## Homo sapiens HPS4, BLOC-3 complex member HPS4 [Q9NQG7]

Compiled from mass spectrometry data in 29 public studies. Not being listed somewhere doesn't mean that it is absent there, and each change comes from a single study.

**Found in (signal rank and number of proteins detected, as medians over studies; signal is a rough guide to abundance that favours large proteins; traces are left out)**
platelets [#2400 of 3500 (3 studies, 2000 to 2600)]
iPSC-derived retinal pigment epithelium [#4100 of 7600 (1 study)]
Jurkat cells [#4100 of 7500 (1 study)]
NALM-6 cells [#4500 of 8100 (1 study)]
SK-MEL-2 cells [#4600 of 8000 (1 study)]
U2OS cells [#4600 of 7400 (1 study)]
Ramos cells [#4500 of 6800 (1 study)]
SK-MEL-28 cells [#5900 of 11000 (1 study)]
iPSC-derived macrophages [#5700 of 9100 (1 study)]
Huh7 cells [#6700 of 11000 (1 study)]
HEK293 cells [#7000 of 11000 (1 study)]
1321N1 cells [#7300 of 11000 (1 study)]

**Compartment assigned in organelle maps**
cytosol, including cytoskeleton [NCI-H322 cells, U251 cells]

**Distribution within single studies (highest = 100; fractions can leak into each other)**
LCC2 cells 100, HCC1569 cells 87, HCC1954 cells 83, HCC1937 cells 76, down to SK-BR-3 cells 49
HCC1143 cells 100, T47D cells 87, SUM149PT cells 73, MDA-MB-157 cells 70, down to HCC1419 cells 48
RCH-ACV cells 100, COG-LL-402h cells 99, 697 cells 98, MHH-CALL-3 cells 91, down to SEM cells 34

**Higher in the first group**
human GSC456 glioblastoma stem cells | YRDC knockdown vs control knockdown, both in high threonine medium | 1.3-fold (n=4)
human SH-SY5Y neuroblastoma cells | differentiation for 10 days vs undifferentiated, wild type | 1.6-fold (n=3)
PMA-differentiated human THP-1 macrophages | MVA infection with cytosine arabinoside (12 h) vs mock-infected (12 h) | 1.4-fold (n=2)

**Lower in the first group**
primary B cells isolated from human peripheral blood and cultured | EBV infection (4 days) vs uninfected | 1.6-fold (n=3)
primary B cells isolated from human peripheral blood and cultured | EBV infection (7 days) vs uninfected | 1.7-fold (n=3)
primary B cells isolated from human peripheral blood and cultured | EBV infection (14 days) vs uninfected | 1.8-fold (n=3)
primary B cells isolated from human peripheral blood and cultured | EBV infection (28 days) vs uninfected | 2-fold (n=3)
human HEK293 wild-type cells | hypoxia (1% O2, 1 week) vs normoxia (21% O2) | 1.5-fold (n=3)
human MM.1S multiple myeloma cells | YKL-06-102 (24 h) vs DMSO | 1.3-fold (n=2)
human induced pluripotent stem cell-derived retinal pigment epithelium monolayers | 48 h after enzymatic dissociation vs undissociated monolayer | 1.4-fold (n=3)

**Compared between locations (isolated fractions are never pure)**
Homo sapiens A549 cells | late vs early endosomes, infected without amphotericin B | 3.4-fold higher (n=3)
Homo sapiens CD4+ T cells | nucleus vs cytosol, resting cells | 2.2-fold lower (n=3)
Homo sapiens CD4+ T cells | membrane/organelle fraction vs cytosol, resting cells | 1.4-fold lower (n=3)

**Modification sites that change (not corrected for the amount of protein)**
S272 phosphorylation (Q9NQG7): human BL-2 Burkitt lymphoma cells | 30 min anti-IgM stimulation vs unstimulated, both with DMSO solvent | 2.6-fold higher (n=2)
S272 phosphorylation (Q9NQG7): human BT-474 cells | 10% serum (10 min) vs untreated | 2.8-fold higher (n=4)
S272 phosphorylation (Q9NQG7): human cardiac myocytes (HCM) in culture | 10% serum (10 min) vs untreated | 2.8-fold higher (n=4)
S272 phosphorylation (Q9NQG7): human DLD-1 cells | 10% serum (10 min) vs untreated | 3.7-fold higher (n=4)
S272 phosphorylation (Q9NQG7): human HaCaT cells | 10% serum (10 min) vs untreated | 3.2-fold higher (n=4)
S272 phosphorylation (Q9NQG7): human ML-1 cells | 10% serum (10 min) vs untreated | 1.9-fold higher (n=4)
S272 phosphorylation (Q9NQG7): human skin-derived mast cells cultured from skin | SCF (30 min) vs untreated | 11-fold higher (n=3)
S272 phosphorylation (Q9NQG7): human skin-derived mast cells cultured from skin | SCF (8 min) vs untreated | 3.7-fold higher (n=3)
S272 phosphorylation (Q9NQG7): human skin-derived mast cells cultured from foreskin tissue | SCF (30 min) vs untreated | 11-fold higher (n=3)
S272 phosphorylation (Q9NQG7): human WM239a melanoma cells stably expressing BRAF V600E | trametinib (1 µM, 2 h) vs DMSO | 2.3-fold lower (n=4)
S313 phosphorylation (Q9NQG7): human BL-2 Burkitt lymphoma cells | 30 min anti-IgM stimulation vs unstimulated, both with DMSO solvent | 1.4-fold higher (n=2)
S354 phosphorylation (Q9NQG7): human HaCaT cells | 10% serum (10 min) vs untreated | 83-fold higher (n=4)
S354 phosphorylation (Q9NQG7): human pluripotent stem cells differentiating into cerebral organoids | 8 days vs 0 min of differentiation | 1.6-fold higher (n=4)
S355 phosphorylation (Q9NQG7): human A549 cells | HBSS starvation (1 h) vs fed DMEM | 2.8-fold lower (n=6)
S355 phosphorylation (Q9NQG7): washed blood platelets from healthy adult volunteers | CRP-XL (10 µg/ml, 5 min) vs resting | 1.9-fold higher (n=5)
S355 phosphorylation (Q9NQG7): human cardiac myocytes (HCM) in culture | 10% serum (10 min) vs untreated | 2.1-fold higher (n=4)
S355 phosphorylation (Q9NQG7): human DLD-1 cells | 10% serum (10 min) vs untreated | 2-fold higher (n=4)
S355 phosphorylation (Q9NQG7): human HaCaT cells | 10% serum (10 min) vs untreated | 120-fold higher (n=4)
S355 phosphorylation (Q9NQG7): human MIA PaCa-2 cells | 10% serum (10 min) vs untreated | 1.8-fold higher (n=4)
S355 phosphorylation (Q9NQG7): human skin-derived mast cells cultured from skin | SCF (8 min) vs untreated | quantified only in SCF 8 min (n=3)
S355 phosphorylation (Q9NQG7): human SU-DHL-4 cells | additional 10% serum (10 min) vs untreated | 1.7-fold higher (n=4)
T530 phosphorylation (Q9NQG7): human BL-2 Burkitt lymphoma cells | 30 min anti-IgM stimulation vs unstimulated, both with DMSO solvent | 1.9-fold higher (n=2)
T623 phosphorylation (Q9NQG7): human skin-derived mast cells cultured from skin | SCF (30 min) vs untreated | quantified only in SCF 30 min (n=3)
T623 phosphorylation (Q9NQG7): human skin-derived mast cells cultured from foreskin tissue | SCF (30 min) vs untreated | quantified only in SCF 30 min (n=3)